# Sodium/potassium-transporting ATPase subunit alpha-2 (ATP1A2), Homo sapiens [P50993]

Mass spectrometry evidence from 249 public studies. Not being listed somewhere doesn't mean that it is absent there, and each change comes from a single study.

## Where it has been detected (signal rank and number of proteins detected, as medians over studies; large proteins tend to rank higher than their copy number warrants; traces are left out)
• cerebral cortex [no. 38 of 5500 (5 studies, 16 to 140)]
• differentiated neural progenitor cells [no. 41 of 5900 (1 study)]
• parietal cortex [no. 40 of 3700 (1 study)]
• entorhinal cortex [no. 46 of 4800 (1 study)]
• prefrontal cortex [no. 50 of 5000 (2 studies, 9 to 91)]
• cerebellum [no. 45 of 3700 (5 studies, 15 to 93)]
• CA1 region of hippocampus [no. 57 of 5300 (1 study)]
• occipital cortex [no. 49 of 3800 (1 study)]
• perirhinal cortex [no. 58 of 4900 (1 study)]
• brainstem [no. 58 of 4000 (1 study)]
• kidney tubules [no. 66 of 5000 (1 study)]
• temporal cortex [no. 73 of 4800 (2 studies, 33 to 110)]
• hippocampus [no. 79 of 4100 (4 studies, 51 to 200)]
• brain [no. 90 of 4300 (6 studies, 43 to 160)]
• high-grade glioma [no. 83 of 3500 (2 studies, 63 to 100)]
• temporal lobe [no. 87 of 3800 (1 study)]
• medulla oblongata [no. 77 of 2900 (1 study)]
• Purkinje cells [no. 90 of 3400 (1 study)]
• dentate gyrus [no. 120 of 4900 (1 study)]
• pheochromocytoma cells [no. 110 of 3600 (1 study)]
• cerebellar cortex [no. 76 of 1500 (1 study)]
• white matter [no. 89 of 2000 (6 studies, 23 to 200)]
• substantia nigra [no. 120 of 3200 (4 studies, 57 to 140)]
• meningioma [no. 91 of 1600 (2 studies, 79 to 100)]
• frontal cortex [no. 170 of 3500 (6 studies, 78 to 480)]
• brain capillary [no. 58 of 390 (1 study)]
• dorsolateral prefrontal cortex [no. 170 of 2800 (1 study)]
• motor cortex [no. 180 of 3000 (1 study)]
• muscle-tendon tissue [no. 180 of 3000 (1 study)]
• epiretinal membrane [no. 120 of 1200 (1 study)]
• differentiated neurons [no. 200 of 3200 (1 study)]
• brain parenchyma [no. 87 of 570 (1 study)]
• meninges [no. 200 of 2800 (2 studies, 23 to 380)]
• BE(2)-C cells [no. 390 of 7400 (1 study)]
• premotor cortex [no. 320 of 3700 (1 study)]
• inner limiting membrane [no. 140 of 670 (1 study)]
• soleus muscle [no. 400 of 4700 (2 studies, 370 to 430)]
• cerebral arteries [no. 120 of 430 (1 study)]
• amygdala [no. 250 of 1700 (1 study)]
• skeletal muscle fibers [no. 300 of 2200 (7 studies, 240 to 470)]
• glioblastoma tumor [no. 390 of 3100 (1 study)]
• SK-MEL-2 cells [no. 630 of 8000 (1 study)]
• olfactory bulb [no. 400 of 3000 (2 studies, 63 to 740)]
• aortic smooth muscle cells [no. 540 of 5300 (1 study)]
• adrenal gland [no. 460 of 3600 (1 study)]
• craniopharyngioma [no. 500 of 3600 (1 study)]
• skeletal muscle [no. 400 of 2100 (17 studies, middle half 280 to 450)]
• prostate [no. 440 of 2500 (1 study)]
• thyroid [no. 400 of 2100 (2 studies, 280 to 510)]
• interventricular septum [no. 650 of 5400 (1 study)]
• OV231 cells [no. 750 of 7200 (1 study)]
• heart left ventricle [no. 500 of 3100 (5 studies, 290 to 1100)]
• left ventricle [no. 650 of 5000 (5 studies, 310 to 900)]
• sensorimotor cortex [no. 520 of 3200 (1 study)]
• retina [no. 600 of 4100 (2 studies, 100 to 1100)]
• ventricular zone [no. 480 of 2600 (1 study)]
• hippocampal graft (Homo sapiens with Mus musculus) [no. 830 of 7600 (1 study)]
• left ventricle myocardium [no. 500 of 2700 (2 studies, 200 to 800)]
• endometrium [no. 610 of 4000 (1 study)]
• iris [no. 510 of 2800 (1 study)]
• heart [no. 570 of 3500 (4 studies, 300 to 960)]
• iPSC-derived astrocytes [no. 820 of 6800 (2 studies, 260 to 1400)]
• iPSC-derived astrocytes (Homo sapiens with JC polyomavirus) [no. 910 of 7600 (1 study)]
• NCI-H1975 cells [no. 950 of 7900 (1 study)]
• type 1 skeletal muscle fibers [no. 460 of 1900 (1 study)]
• OVCAR-3 cells [no. 1000 of 8700 (2 studies, 550 to 1400)]
• type 2 skeletal muscle fibers [no. 470 of 1900 (1 study)]
• myocardium [no. 580 of 2800 (1 study)]
• MCF7-TR cells [no. 390 of 1300 (1 study)]
• Caki-1 cells [no. 510 of 2200 (1 study)]
• HaCaT cells [no. 880 of 5800 (2 studies, 600 to 1200)]
• appendix [no. 520 of 2000 (1 study)]
• PEO1 cells [no. 920 of 6300 (1 study)]
• middle temporal gyrus [no. 670 of 3200 (1 study)]
• ACH-3P cells [no. 610 of 2600 (1 study)]
• occipital artery [no. 780 of 4200 (1 study)]
• hCMEC/D3 cells [no. 690 of 3200 (1 study)]
• femoral artery [no. 740 of 3600 (1 study)]
• glioblastoma [no. 620 of 2300 (5 studies, 100 to 1500)]
• temporal artery [no. 860 of 4200 (1 study)]
• medulloblastoma tumor [no. 1200 of 8300 (1 study)]
• left atrium [no. 1000 of 5300 (1 study)]
• cortical organoids [no. 980 of 4900 (4 studies, 680 to 1300)]
• 786-O cells [no. 580 of 1600 (1 study)]
• right atrium [no. 1100 of 5200 (2 studies, 1000 to 1100)]
• lung tumor [no. 1300 of 6800 (2 studies, 1200 to 1400)]
• medulloblastoma [no. 1400 of 7700 (2 studies, 1200 to 1600)]
• spinal cord [no. 470 of 820 (1 study)]
• urinary bladder [no. 660 of 1600 (1 study)]
• NCI-H2030 cells [no. 1600 of 7900 (1 study)]
• trigeminal ganglion [no. 890 of 2300 (1 study)]
• induced neurons [no. 1500 of 6500 (2 studies, 1100 to 1900)]
• cerebrospinal fluid [no. 600 of 1000 (3 studies, 440 to 710)]
• cerebral organoids [no. 1500 of 6100 (7 studies, 390 to 3300)]
• right atrial appendage [no. 1200 of 3900 (1 study)]
• right ventricle myocardium [no. 1000 of 2600 (1 study)]
• testis [no. 1300 of 3900 (2 studies, 130 to 2400)]
• lung [no. 1700 of 5600 (2 studies, 610 to 2700)]
• LPS141 cells [no. 2000 of 8200 (1 study)]
• colon submucosa/wall [no. 1300 of 3000 (1 study)]
• BLM cells [no. 2000 of 7700 (1 study)]
• colon [no. 1100 of 2300 (3 studies, 640 to 4000)]
• iPSC-derived midbrain progenitor cells [no. 2000 of 6700 (1 study)]
• thoracic aorta [no. 2100 of 6800 (1 study)]
• cortical plate [no. 1300 of 2600 (1 study)]
• mature monocyte-derived dendritic cells (Homo sapiens with human herpesvirus 1) [no. 1600 of 3800 (1 study)]
• mature monocyte-derived dendritic cells (Homo sapiens with human herpesvirus 2) [no. 1600 of 3800 (1 study)]
• spleen [no. 1500 of 3200 (1 study)]
• decidua [no. 1200 of 1900 (1 study)]
• DLD-1 cells [no. 2400 of 8100 (2 studies, 690 to 4200)]
• mature monocyte-derived dendritic cells [no. 1700 of 3800 (1 study)]
• iPSC-derived neural cells [no. 2500 of 8300 (1 study)]
• pluripotent stem cell-derived neurons [no. 1700 of 4100 (1 study)]
• embryonic stem cells [no. 2600 of 9000 (3 studies, 2000 to 3600)]
• iPSC-derived cardiomyocyte differentiation culture [no. 1800 of 4400 (1 study)]
• nasal mucosa [no. 1800 of 4000 (1 study)]
• diffuse intrinsic pontine glioma cells [no. 1500 of 2600 (1 study)]
• SK-MEL-147 cells [no. 2600 of 8000 (1 study)]
• lymph node [no. 1400 of 2000 (1 study)]
• embryoid bodies [no. 2600 of 7200 (1 study)]
• brain organoids (Homo sapiens with Oropouche virus) [no. 2200 of 5200 (1 study)]
• left atrial appendage [no. 1400 of 2200 (1 study)]
• melanoma [no. 2700 of 7300 (3 studies, 920 to 4500)]
• olfactory mucosa [no. 1800 of 3300 (1 study)]
• cardiac microtissue [no. 2000 of 3300 (1 study)]
• SW1463 cells [no. 3200 of 8600 (1 study)]
• skull bone marrow [no. 2300 of 4300 (1 study)]
• OV81.2 cells [no. 2900 of 7200 (1 study)]
• midbrain organoids [no. 2700 of 6300 (1 study)]
• iPSC-derived cortical neurons [no. 2600 of 5500 (2 studies, 2000 to 3200)]
• monocyte-derived mature dendritic cells (Homo sapiens with Human alphaherpesvirus 1) [no. 2200 of 3900 (1 study)]
• exocrine pancreas parenchyma [no. 2900 of 5900 (1 study)]
• iPSC-derived cardiomyocytes [no. 3000 of 6000 (3 studies, 2000 to 4400)]
• induced pluripotent stem cells [no. 3500 of 7800 (11 studies, middle half 2700 to 3700)]
• anterior lens capsule [no. 2900 of 5500 (1 study)]
• skull [no. 2300 of 3300 (1 study)]
• CD4+ T cells [no. 3500 of 7700 (1 study)]
• stem cell-derived cerebral organoids [no. 3000 of 5600 (1 study)]
• memory T cells [no. 3000 of 5500 (1 study)]
• monocyte-derived mature dendritic cells [no. 2500 of 3900 (1 study)]
• patient-derived glioblastoma cells [no. 2600 of 4100 (1 study)]
• cardiac organoids [no. 3500 of 6600 (1 study)]
• lung microvascular endothelial cells [no. 2900 of 4600 (1 study)]
• pancreatic stroma [no. 3200 of 5300 (1 study)]
• colorectal tumor [no. 4000 of 8000 (2 studies, 1300 to 6600)]
• iPSC-derived neurons [no. 3700 of 6100 (2 studies, 2100 to 5400)]
• foreskin fibroblasts [no. 4500 of 9000 (1 study)]
• Ishikawa cells [no. 3600 of 5400 (2 studies, 2600 to 4600)]
• colon organoids [no. 4400 of 7500 (1 study)]
• iPSC-derived cardiac cells [no. 4200 of 6800 (1 study)]
• naive T cells [no. 3700 of 5400 (1 study)]
• transplanted colon organoids [no. 4500 of 6700 (1 study)]
• MIA PaCa-2 cells [no. 5200 of 8600 (1 study)]
• colon goblet cells [no. 4600 of 6800 (1 study)]
• head and neck squamous cell carcinoma tumor [no. 5600 of 9200 (1 study)]

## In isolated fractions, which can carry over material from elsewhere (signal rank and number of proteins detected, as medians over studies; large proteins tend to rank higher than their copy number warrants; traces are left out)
• prefrontal cortex, large extracellular vesicles [no. 1 of 1100 (1 study)]
• white matter, extracellular vesicles [no. 5 of 3500 (1 study)]
• spinal cord, synaptoneurosomes [no. 12 of 5500 (1 study)]
• prefrontal cortex, small extracellular vesicles [no. 4 of 510 (1 study)]
• cerebral cortex, synaptoneurosomes [no. 13 of 5400 (1 study)]
• middle frontal gyrus, membranes [no. 19 of 1700 (1 study)]
• frontal cortex, high-speed pellet [no. 18 of 1100 (1 study)]
• brain microvessels, microvessels [no. 22 of 1600 (1 study)]
• angular gyrus, Sarkosyl-soluble fraction [no. 44 of 4000 (1 study)]
• cerebral cortex, microvessels [no. 55 of 6100 (1 study)]
• lung, extracellular vesicles [no. 44 of 1800 (1 study)]
• angular gyrus, sarkosyl-insoluble fraction [no. 98 of 7500 (1 study)]
• frontal cortex, extracellular matrix [no. 42 of 900 (1 study)]
• brain, extracellular vesicles [no. 92 of 2400 (2 studies, 23 to 160)]
• cerebral cortex, synaptosomes [no. 57 of 840 (1 study)]
• NCCIT cells, membranes [no. 130 of 3400 (1 study)]
• subventricular zone, extracellular matrix [no. 66 of 700 (1 study)]
• cerebrospinal fluid, extracellular vesicles [no. 78 of 880 (2 studies, 4 to 150)]
• hippocampus, RIPA buffer extract [no. 200 of 4200 (1 study)]
• parietal cortex, extracellular matrix [no. 82 of 590 (1 study)]
• retina, RIPA buffer extract [no. 250 of 4600 (1 study)]
• frontal cortex, aggregate-depleted supernatant [no. 150 of 1500 (1 study)]
• fibroblasts, virions (human cytomegalovirus with Homo sapiens) [no. 81 of 400 (1 study)]
• retina, lysis buffer extract [no. 300 of 4400 (1 study)]
• substantia nigra, synaptosomes [no. 150 of 1100 (1 study)]
• brain, extracellular matrix [no. 170 of 1200 (1 study)]
• brain, sarkosyl-insoluble fraction [no. 240 of 2500 (1 study)]
• hippocampus, extracellular matrix [no. 110 of 500 (1 study)]
• P493-6 cells, membranes [no. 310 of 2700 (1 study)]
• substantia nigra, neuromelanin granules [no. 250 of 1800 (1 study)]
• substantia nigra pars compacta, neuromelanin granules [no. 210 of 1200 (1 study)]
• prefrontal cortex, extracellular vesicles [no. 190 of 820 (1 study)]
• retina, extracellular vesicles [no. 250 of 1300 (1 study)]
• Jurkat cells, extracellular vesicles [no. 280 of 1600 (1 study)]
• skeletal muscle, mitochondria-enriched fraction [no. 240 of 1100 (1 study)]
• brain white matter, myelin [no. 520 of 4600 (1 study)]
• caudate nucleus, extracellular vesicles [no. 220 of 840 (1 study)]
• cingulate gyrus, sarkosyl-insoluble fraction [no. 310 of 1100 (1 study)]
• glomerulus, cellular fraction [no. 520 of 2300 (1 study)]
• iPSC-derived astrocytes, extracellular vesicles [no. 690 of 3600 (1 study)]
• HCT116 cells, membranes [no. 590 of 2400 (1 study)]
• hippocampus, lysis buffer extract [no. 900 of 4300 (1 study)]

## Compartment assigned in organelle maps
• plasma membrane [HCC827 cells, NCI-H322 cells, U251 cells]
• actin cytoskeleton (UniProt gives membrane and cell membrane) [HEK293 cells]
• Golgi apparatus [iNeurons]

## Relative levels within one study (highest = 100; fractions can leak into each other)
• embryoid bodies 100, induced pluripotent stem cells 39, foreskin fibroblasts 9
• embryonic stem cells 100, embryoid bodies 83, foreskin fibroblasts 35
• A431 cells 100, SK-MEL-2 cells 55, LPS141 cells 36, NCI-H1975 cells 31, down to Jurkat cells 15
• fractions of MDA-MB-231 cells: large extracellular vesicles 100, motile vesicles 66, blebbisomes 56, small extracellular vesicles 41

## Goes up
• term vs second trimester gestation, in extracellular vesicles isolated from human amniotic fluid: 1.9x (n=6)
• SARS-CoV-2 infection (24 h) vs mock, in human Calu-3 cells: 1.4x (n=3)
• day 70 vs day 0 of differentiation, in human cerebral organoids derived from stem cells: 1.5x (n=4)
• day 120 vs day 0 of differentiation, in human cerebral organoids derived from stem cells: 2x (n=4)
• cortical organoids (IDMA medium) vs undifferentiated iPSCs, in 10-week cortical organoids differentiated from human induced pluripotent stem cells vs human induced pluripotent stem cells (UCLiOO017-A-1 line): 5.5x (n=3)
• cortical organoids (BrainPhys medium) vs undifferentiated iPSCs, in 10-week cortical organoids differentiated from human induced pluripotent stem cells vs human induced pluripotent stem cells (UCLiOO017-A-1 line): 2.9x (n=3)
• 14 days of differentiation (PBS) vs undifferentiated, in human neural stem cells differentiated in culture for 14 days vs human neural stem cells in culture: quantified only in PBS (n=3)
• 30 days of differentiation vs undifferentiated stem cells, in human neocortex-derived neuroepithelial stem cell cultures: 33x (n=3)
• 60 days of differentiation vs undifferentiated stem cells, in human neocortex-derived neuroepithelial stem cell cultures: 53x (n=3)
• 90 days of differentiation vs undifferentiated stem cells, in human neocortex-derived neuroepithelial stem cell cultures: 59x (n=3)
• 120 days of differentiation vs undifferentiated stem cells, in human neocortex-derived neuroepithelial stem cell cultures: 41x (n=2)
• embryoid bodies vs iPSCs, in embryoid bodies differentiated from human hi12 iPSCs vs human hi12 induced pluripotent stem cells: 2.5x (n=3)
• narciclasine (24 h) vs DMSO, in human HMC3 microglial cells: 1.9x (n=3)
• Ngn2-induced neurons (18 days) vs hiPSCs, in human hiPSC-derived Ngn2-induced neurons vs human hiPSCs: 2.4x (n=2)
• day 60 vs day 5 of maturation, wild type, in human iPSC-derived cardiomyocytes: 7.9x (n=3)
• day 7 of neuronal differentiation vs undifferentiated iPSCs, in human KOLF2.1J iPSCs differentiated into neurons in culture: 2x (n=5)
• day 10 of neuronal differentiation vs undifferentiated iPSCs, in human KOLF2.1J iPSCs differentiated into neurons in culture: 3x (n=5)
• day 14 of neuronal differentiation vs undifferentiated iPSCs, in human KOLF2.1J iPSCs differentiated into neurons in culture: 7.2x (n=5)
• day 28 of neuronal differentiation vs undifferentiated iPSCs, in human KOLF2.1J iPSCs differentiated into neurons in culture: 4.3x (n=5)
• day 3 vs day 0 of neuronal induction, 2D culture, in human ReNcell neural stem cells differentiated into neurons: 1.6x (n=2)
• day 8 vs day 0 of neuronal induction, 2D culture, in human ReNcell neural stem cells differentiated into neurons: 5.1x (n=2)
• day 18 vs day 0 of neuronal induction, 2D culture, in human ReNcell neural stem cells differentiated into neurons: 4.2x (n=2)
• day 3 vs day 0 of neuronal induction, 3D culture, in human ReNcell neural stem cells differentiated into neurons: 2.4x (n=2); this study has 2 more such comparisons
• day 60 vs day 40, in intact dorsal forebrain-enriched telencephalic organoids grown from human H9 embryonic stem cells: 1.4x (n=3)
• day 90 vs day 60, in intact dorsal forebrain-enriched telencephalic organoids grown from human H9 embryonic stem cells: 1.5x (n=3)
• Sertoli cell only syndrome vs obstructive azoospermia with normal spermatogenesis, in formalin-fixed paraffin-embedded testis biopsies from men with azoospermia: 1.8x (n=9)
• DON vs untreated, in human U937 promonocytic cells: 1.4x (n=3)

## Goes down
• adrenocortical tumour vs normal adrenal tissue, in adrenal gland tissue from children: 1.7x (n=32)
• hESC-macrophage engraftment vs no macrophages, day 3, in engineered cardiac microtissues from human embryonic stem cell-derived cardiomyocytes and fibroblasts: 2.7x (n=7)
• development group (neonates and infants) vs children and adults, in brain microvessels isolated from post-mortem human cortex: 2x (n=10)
• embryoid body differentiation vs undifferentiated stem cells, in embryoid bodies differentiated from human HS980 embryonic stem cells vs human HS980 embryonic stem cells: 3.6x (n=3)
• induced hepatocytes vs iPSCs, both control, in induced hepatocytes differentiated from human iPSCs in culture vs human induced pluripotent stem cells: quantified only in iPSC control (n=5)
• day 1 vs day 0 of neuronal differentiation, in H9 human embryonic stem cells differentiating into induced neurons by NGN2 induction: 1.7x (n=2)
• day 2 vs day 0 of neuronal differentiation, in H9 human embryonic stem cells differentiating into induced neurons by NGN2 induction: 3.1x (n=2)
• day 4 vs day 0 of neuronal differentiation, in H9 human embryonic stem cells differentiating into induced neurons by NGN2 induction: 3.2x (n=2)
• day 6 vs day 0 of neuronal differentiation, in H9 human embryonic stem cells differentiating into induced neurons by NGN2 induction: 3.8x (n=2); this study has 3 more such comparisons
• 9 days of differentiation vs undifferentiated iPSCs, in human iPSC-derived NGN2-induced glial-free excitatory neurons (igNeurons) differentiated from iPSCs: 2x (n=3)
• day 7 of neuronal induction vs undifferentiated iPSCs, in human iPSC-derived cells carrying doxycycline-inducible NGN2, cultured feeder-free: quantified only in iPSC (n=3)
• TNFα and IL-1β stimulation (14 days) vs unstimulated, in small extracellular vesicles from the supernatant of human iPSC-derived astrocytes: 8x (n=5)
• iPSC-derived endothelial cells (day 21) vs undifferentiated iPSCs, in human iPSC-derived endothelial cells vs human induced pluripotent stem cells: quantified only in iPSC (n=3)
• day 3 of neuronal differentiation vs undifferentiated iPSCs, in human KOLF2.1J iPSCs differentiated into neurons in culture: 2.5x (n=5)
• day 1 vs day 0 of doxycycline-induced NGN3 differentiation, in human NGN3-inducible iPSC-derived neurons (NGN3m line) differentiated in culture: quantified only in Day 0 (n=3)
• day 3 vs day 0 of doxycycline-induced NGN3 differentiation, in human NGN3-inducible iPSC-derived neurons (NGN3m line) differentiated in culture: quantified only in Day 0 (n=3)
• day 5 vs day 0 of doxycycline-induced NGN3 differentiation, in human NGN3-inducible iPSC-derived neurons (NGN3m line) differentiated in culture: quantified only in Day 0 (n=3)
• day 4 of differentiation vs day 0 iPSCs, in human Ff-I01 iPSCs differentiated into hepatocyte-like cells in 2D culture: 7.9x (n=2)
• day 7 of differentiation vs day 0 iPSCs, in human Ff-I01 iPSCs differentiated into hepatocyte-like cells in 2D culture: 21x (n=3)
• day 9 of differentiation vs day 0 iPSCs, in human Ff-I01 iPSCs differentiated into hepatocyte-like cells in 2D culture: 27x (n=3)
• day 11 of differentiation vs day 0 iPSCs, in human Ff-I01 iPSCs differentiated into hepatocyte-like cells in 2D culture: 23x (n=3); this study has 3 more such comparisons
• HFrEF with right ventricular dysfunction vs non-failing donor hearts, in left ventricular myocardium of human hearts: 1.6x (n=10)
• day 15 of differentiation vs day 0, wild type, in human LUHMES cells differentiated towards neurons in culture: quantified only in WT day 0 (n=3)
• large cell carcinoma vs adenocarcinoma, in early-stage non-small cell lung cancer tumours: 1.5x (n=22)
• rosiglitazone vs DMSO (4 days), in in vitro differentiated human SGBS adipocytes: 4.4x (n=4)
• 10 µM TBBPA vs DMSO (4 days), in in vitro differentiated human SGBS adipocytes: 6.5x (n=4)
• 10 µM TBBPS vs DMSO (4 days), in in vitro differentiated human SGBS adipocytes: 4x (n=4)
• 10 µM TCBPS vs DMSO (4 days), in in vitro differentiated human SGBS adipocytes: 3.2x (n=4); this study has 3 more such comparisons

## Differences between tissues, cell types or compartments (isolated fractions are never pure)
• density fraction 4 (endo-lysosomal-enriched EVs) vs fraction 1 (plasma membrane-enriched EVs), in extracellular vesicles isolated by density gradient from postmortem brain tissue of individuals with Alzheimer's disease: 1.7x higher (n=8)
• density fraction 8 vs fraction 1, in extracellular vesicles isolated by density gradient from postmortem brain tissue of individuals with Alzheimer's disease: 1.8x higher (n=5)
• extracellular vesicles vs input CSF, in Homo sapiens cerebrospinal fluid: 35x higher (n=2, technical repeats)
• cortical plate vs ventricular zone, in microdissected layers of human developing neocortex: 3.7x lower (n=4, technical repeats)
• foreskin fibroblasts vs H9 embryonic stem cells, in Homo sapiens: 2.9x lower (n=3)
• yellow vs red HAVOC partition, in FFPE IDH-wild-type glioblastoma tissue sections: 2.4x lower (n=3)
• MoVes vs small EVs, in extracellular vesicles from human MDA-MB-231 breast cancer cells: 1.6x higher (n=3)
• nucleus vs cytosol, in human neural stem cells: 2.4x higher (n=4)
• purified myelin vs white matter homogenate, in Homo sapiens white matter: 5.6x lower (n=2)

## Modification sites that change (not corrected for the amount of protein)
• K567 ubiquitylation (GlyGly on lysine) (P50993): atrial fibrillation vs sinus rhythm, in left atrial appendage tissue of patients undergoing cardiac valve surgery: 3.5x higher (n=3)